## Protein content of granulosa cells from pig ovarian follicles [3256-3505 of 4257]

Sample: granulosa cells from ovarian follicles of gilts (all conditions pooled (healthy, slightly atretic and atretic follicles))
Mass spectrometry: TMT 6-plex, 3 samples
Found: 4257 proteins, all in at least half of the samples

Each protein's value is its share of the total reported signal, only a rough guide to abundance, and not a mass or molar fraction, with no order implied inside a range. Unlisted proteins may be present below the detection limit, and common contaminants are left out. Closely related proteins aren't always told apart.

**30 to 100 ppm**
AASDHPPT – Uncharacterized protein [F1SV35]
ABI1 – Uncharacterized protein [F1RTW7]
ACAD11 – Uncharacterized protein [F1SNT1]
ACD – Uncharacterized protein [I3LST0]
ADI1 – 1,2-dihydroxy-3-keto-5-methylthiopentene dioxygenase [I3LEI8]
AKAP8L – Uncharacterized protein [F1SA03]
ALKBH5 – Uncharacterized protein [I3LGP5]
ANAPC5 – Uncharacterized protein [F1RNP8]
AP1G1 – Uncharacterized protein [F1S3C7]
AP1M1 – Uncharacterized protein [F2Z5I7]
AP1S2 – Uncharacterized protein [K7GMZ5]
APIP – Methylthioribulose-1-phosphate dehydratase [F1SGT2]
ARHGAP23 – Uncharacterized protein [F1SB02]
ARIH2 – Uncharacterized protein [F1SKJ0]
ARL8B – Uncharacterized protein [F1SFL1]
ATP6V1H – V-type proton ATPase subunit H [Q9TVC1]
BZW2 – Uncharacterized protein [I3LNP9]
C12orf10 – Prefoldin subunit 5 [F1SFR1]
C21orf59 – Uncharacterized protein [F1SHM2]
CACNB2 – Uncharacterized protein [F1RWA1]
CALCOCO1 – Uncharacterized protein [I3LSQ0]
CASP6 – Uncharacterized protein [F1S131]
CBLB – Uncharacterized protein [I3L7Q7]
CCDC12 – Uncharacterized protein [F1SNV1]
CCDC61 – Uncharacterized protein [F1RM23]
CCL16 – C-C motif chemokine [F1S198]
CCM2 – Uncharacterized protein [F1ST61]
CCN2 – CCN family member 2 [O19113]
CD14 – Monocyte differentiation antigen CD14 [A2SW51]
CD151 – Tetraspanin [F1RYZ1]
CDIPT – CDP-diacylglycerol--inositol 3-phosphatidyltransferase [D0G6R6]
CDK2AP1 – Uncharacterized protein [F1RFL1]
CEP131 – Uncharacterized protein [F1RZA9]
CHGA – Chromogranin-A [P04404]
CLP1 – Polyribonucleotide 5-hydroxyl-kinase Clp1 [F2Z5N4]
CLTB – Uncharacterized protein [F1S398]
COG3 – Conserved oligomeric Golgi complex subunit 3 [I3L924]
COL6A3 – Uncharacterized protein [I3LUR7]
COPS8 – Uncharacterized protein [F1SM07]
CREB1 – Uncharacterized protein [F1SHC5]
CRP – C-reactive protein [O19062]
CRYL1 – Lambda-crystallin homolog [Q8SQ26]
CSAD – Uncharacterized protein [F1SGE5]
CSNK2A2 – Uncharacterized protein [F1RFS8]
CWC27 – Uncharacterized protein [F1SKU1]
CYCS – Cytochrome c [P62895]
DAD1 – Dolichyl-diphosphooligosaccharide--protein glycosyltransferase subunit DAD1 [Q29036]
DCUN1D5 – DCN1-like protein [F1SE79]
DENND4C – Uncharacterized protein [F1SNF8]
DIAPH2 – Uncharacterized protein [F1S1M8]
DLL3 – Uncharacterized protein [I3LI50]
DNPH1 – 2-deoxynucleoside 5-phosphate N-hydrolase 1 [F1RRM1]
DPCD – Uncharacterized protein [F1S8U0]
DPH5 – Uncharacterized protein [F1S569]
DPM3 – Uncharacterized protein [F1RGR6]
DYT1 – Torsin A [A7YX22]
EED – Uncharacterized protein [F1STS7]
EIF4E – Uncharacterized protein [F1S0B9]
ENAH – Uncharacterized protein [F1S8S4]
EXOC5 – Uncharacterized protein [F1SSM0]
F1S306 – Uncharacterized protein
F1SDR3 – Uncharacterized protein
F1SJM2 – Uncharacterized protein
F1SNF7 – Uncharacterized protein
F1SRY9 – Angio-associated migratory cell protein
FAM110B – Uncharacterized protein [F1RT69]
FAM198B – Golgi associated kinase 1B [F1RW93]
FAM208B – Transcription activation suppressor family member 2 [F1RUK9]
FAT3 – Uncharacterized protein [F1STP0]
FBN1 – Fibrillin-1 [Q9TV36]
FBXO11 – Uncharacterized protein [I3LN00]
FIBP – Uncharacterized protein [F1RU24]
FNBP1 – Uncharacterized protein [F1RQE2]
FRYL – Uncharacterized protein [I3LI22]
GALNS – N-acetylgalactosamine-6-sulfatase [Q8WNQ7]
GK5 – Uncharacterized protein [F1SKG5]
GNG10 – Guanine nucleotide-binding protein subunit gamma [F1SNC2]
GPATCH1 – Uncharacterized protein [F1RNW7]
GPD2 – Glycerol-3-phosphate dehydrogenase [F1RPU0]
GPHN – Uncharacterized protein [F1SA44]
GRSF1 – Uncharacterized protein [F1RUP2]
GZF1 – Uncharacterized protein [F1SAT4]
H3-3A – Histone H3.3 [Q71LE2]
HAUS4 – Uncharacterized protein [I3LK49]
HAUS5 – Uncharacterized protein [F1RM57]
HDAC6 – Uncharacterized protein [I3LEZ7]
HMGA1 – High mobility group AT-hook 1 transcript variant 2 [B6CVL5]
I3L8H0 – Myomegalin isoform X3
I3LER3 – Uncharacterized protein
I3LGT7 – Uncharacterized protein
I3LIB8 – Uncharacterized protein
I3LJ28 – Uncharacterized protein
I3LMS1 – Uncharacterized protein
I3LNK4 – Uncharacterized protein
I3LNT7 – Uncharacterized protein
I3LP51 – Uncharacterized protein
I3LR79 – Uncharacterized protein
I3LSB0 – Uncharacterized protein
I3LSX3 – Uncharacterized protein
I3LUE3 – Uncharacterized protein
IFT140 – Uncharacterized protein [F1RG13]
IL33 – Uncharacterized protein [K7GS29]
INTS2 – Uncharacterized protein [F1S221]
INTS4 – Integrator complex subunit 4 [F1STY6]
IRS1 – Uncharacterized protein [I3LLF1]
ITPR3 – Uncharacterized protein [F1RZR0]
K7GR19 – Nibrin
KCTD1 – Uncharacterized protein [I3LMF8]
KHNYN – Uncharacterized protein [F1SGR7]
KIAA0020 – Pumilio homolog 3 [F1SJG9]
KRIT1 – Uncharacterized protein [F1SFD0]
L3MBTL2 – Uncharacterized protein [F1SRC3]
LAMTOR2 – Uncharacterized protein [F2Z518]
LARGE1 – Uncharacterized protein [F1RYI1]
LOC100153925 – Mitotic-spindle organizing protein 2A isoform X4 [F1RK97]
LOC100510917 – Uncharacterized protein [I3LBL7]
LOC100511813 – Nuclear envelope integral membrane protein 1 [F1SL61]
LOC100516108 – Proline, glutamate and leucine rich protein 1 [F1RFT3]
LOC100516841 – 3-hydroxyisobutyrate dehydrogenase, mitochondrial [F1SHU0]
LOC100523728 – Ubiquitin carboxyl-terminal hydrolase 39 [I3LFS1]
LOC100622283 – Uncharacterized protein [I3LPS1]
LOC100623005 – Mitotic deacetylase associated SANT domain protein [F1S3I8]
LOC100624689 – Protein 4.1 [I3LUL5]
LOC100624980 – PBX/knotted 1 homeobox 2 [F1S778]
LOC100625244 – Acyl-CoA dehydrogenase family member 10 [I3LK34]
LOC100627363 – Gem-associated protein 2 [I3L8G9]
LOC100737710 – Uncharacterized protein [I3LSW7]
LOC100738058 – Stress-activated protein kinase JNK [F1SEL1]
LOC102166880 – Uncharacterized protein [I3LQT4]
LOC106504132 – Uncharacterized protein [F1SU70]
LOC396685 – Serpin domain-containing protein [F1SCD0]
LRCH1 – Uncharacterized protein [F1RK06]
LRP5 – Uncharacterized protein [F1RVQ4]
MAN1B1 – alpha-1,2-Mannosidase [I3LIM8]
MBOAT2 – Uncharacterized protein [I3L5U1]
MCAT – Uncharacterized protein [F1SJS0]
MCRS1 – Microspherule protein 1 [F1SHB3]
MDC1 – Mediator of DNA damage checkpoint protein 1 [Q767L8]
MED1 – Uncharacterized protein [F1RWL2]
MED15 – Uncharacterized protein [F1RK85]
MED6 – Mediator of RNA polymerase II transcription subunit 6 [F1S496]
METTL9 – Uncharacterized protein [I3LID3]
MGAT2 – Alpha-1,6-mannosyl-glycoprotein 2-beta-N-acetylglucosaminyltransferase [O19071]
MIPEP – Mitochondrial intermediate peptidase [I3LIT7]
MLH1 – Uncharacterized protein [I3LT92]
MOB1B – Uncharacterized protein [F2Z5C9]
MPG – Uncharacterized protein [F1RGW2]
MPHOSPH10 – U3 small nucleolar ribonucleoprotein protein MPP10 [F1SNQ9]
MPHOSPH8 – Uncharacterized protein [F1RN27]
MRPL13 – Uncharacterized protein [K7GP19]
MRPL54 – Uncharacterized protein [I3LN63]
MRPS9 – Small ribosomal subunit protein uS9m [I3LU08]
MSL1 – Uncharacterized protein [F1RXC8]
MSL3 – Uncharacterized protein [K7GS61]
MUL1 – Uncharacterized protein [I3LH19]
NCK2 – Uncharacterized protein [F1SU21]
NDUFAF4 – Uncharacterized protein [F1RY01]
NDUFB4 – Uncharacterized protein [I3LPW0]
NDUFS6 – NADH dehydrogenase [ubiquinone] iron-sulfur protein 6, mitochondrial [F1S031]
NEIL1 – Uncharacterized protein [F1SJ67]
NEK1 – Uncharacterized protein [F1RIY0]
NEK3 – Uncharacterized protein [F1RMD0]
NELL2 – Uncharacterized protein [F1SGY4]
NFATC2IP – Uncharacterized protein [F1RFH6]
NFYC – Uncharacterized protein [F1SF75]
NHP2 – Uncharacterized protein [F1S3E3]
NMI – Uncharacterized protein [I3LKY5]
NOM1 – Uncharacterized protein [F1SHV6]
NSDHL – Uncharacterized protein [F1S2D0]
NUDT4 – Uncharacterized protein [F1RUK3]
NUMB – Uncharacterized protein [I3LCF3]
OTUD7B – Uncharacterized protein [F1SDG3]
PAIP1 – Uncharacterized protein [F1SMG6]
PCIF1 – Uncharacterized protein [F1SC59]
PCMT1 – Protein-L-isoaspartate(D-aspartate) O-methyltransferase [P80895]
PDCL – Uncharacterized protein [F1SKW2]
PEX26 – Uncharacterized protein [F1SHQ6]
PFDN1 – Uncharacterized protein [I3L723]
PHF12 – Uncharacterized protein [F1RNA4]
PITHD1 – Uncharacterized protein [I3L9H4]
PLCL2 – Phosphoinositide phospholipase C [I3LCQ7]
POLD4 – Uncharacterized protein [F1RUX5]
POLE3 – Uncharacterized protein [F1SN88]
POLR1A – DNA-directed RNA polymerase subunit [F1SVC3]
PPP1R10 – Serine/threonine-protein phosphatase 1 regulatory subunit 10 [Q767K9]
PPP1R8 – Uncharacterized protein [I3LFB1]
PREPL – Uncharacterized protein [F1S5K3]
PROS1 – Vitamin K-dependent protein S [F1SK70]
PROX1 – Uncharacterized protein [F1S2Y2]
PRPS2 – Uncharacterized protein [F1SG10]
PUS1 – tRNA pseudouridine synthase [F1RFR2]
PZP – Alpha-2-macroglobulin [I3LQ17]
RAB33B – Uncharacterized protein [Q06AU8]
RB1CC1 – Uncharacterized protein [I3LG34]
RBM45 – Uncharacterized protein [F1RZE1]
RBPJ – Recombining binding protein suppressor of hairless [I3LDF9]
RFK – Uncharacterized protein [F1SJ99]
RHOT2 – Mitochondrial Rho GTPase 2 [Q864R5]
RIN3 – Uncharacterized protein [F1SD71]
RNF14 – Uncharacterized protein [F1RM50]
RPAP3 – Uncharacterized protein [I3L777]
RPTOR – Uncharacterized protein [F1RZY7]
RTN4IP1 – Uncharacterized protein [F1RT47]
S100A4 – Uncharacterized protein [F1SFV7]
SEC24A – Uncharacterized protein [F1RHC7]
SENP8 – Uncharacterized protein [I3L5H4]
SEPT5 – Septin 5 [K7GM43]
Serpina6 – Corticosteroid-binding globulin [Q9GK37]
SFRP1 – Uncharacterized protein [K7GNP5]
SIN3B – Uncharacterized protein [F1S9U7]
SMARCD2 – Uncharacterized protein [F1RSJ9]
SNAP23 – Synaptosomal-associated protein [F1SI24]
SNX17 – Uncharacterized protein [I3L5E2]
SOAT1 – O-acyltransferase [I3L5S1]
STAMBP – Uncharacterized protein [F1SLF9]
STON1 – Uncharacterized protein [F1SQI6]
SUZ12 – Uncharacterized protein [F1RKV6]
TAF5 – Uncharacterized protein [F1S845]
TAGLN – Transgelin [F1SJS8]
TARS2 – Uncharacterized protein [I3LDF6]
TBL1XR1 – Uncharacterized protein [F1SGD0]
TBRG4 – FAST kinase domain-containing protein 4 [Q7YS91]
TMCC3 – Uncharacterized protein [F1SQP3]
TMCO3 – Uncharacterized protein [F1RN34]
TMEM55B – Uncharacterized protein [F1S8H7]
TPP1 – Uncharacterized protein [I3L812]
TRADD – Uncharacterized protein [I3LPQ9]
TRAF2 – Uncharacterized protein [F1RVZ4]
TRIM3 – Uncharacterized protein [F1RMN8]
TRMT5 – tRNA (guanine(37)-N1)-methyltransferase [I3L8T3]
TRNAU1AP – Uncharacterized protein [I3LHP4]
TSTD1 – Uncharacterized protein [F1S179]
TTC27 – Uncharacterized protein [F1S403]
TTC4 – Uncharacterized protein [F1S771]
UBP1 – Uncharacterized protein [F1RRD8]
USP13 – Ubiquitin carboxyl-terminal hydrolase [F1SGC5]
VPS26A – Uncharacterized protein [F1SUG3]
VPS33A – Uncharacterized protein [A5A780]
VPS39 – Uncharacterized protein [F1SFK5]
VPS52 – Uncharacterized protein [F1RZT5]
VWA5A – Uncharacterized protein [F1S8Z3]
WBP11 – Uncharacterized protein [F1SQ87]
WDR34 – Cytoplasmic dynein 2 intermediate chain 2 [F1RR77]
XPO4 – Uncharacterized protein [F1RVA6]
ZCCHC11 – RNA uridylyltransferase [F1S6H9]
ZFP1 – Uncharacterized protein [I3LIM1]
ZFP91 – Uncharacterized protein [F1RMF1]
ZFPL1 – Uncharacterized protein [F1RQT4]
ZNF260 – Uncharacterized protein [F1RLD6]
ZNF280C – Uncharacterized protein [I3LEU1]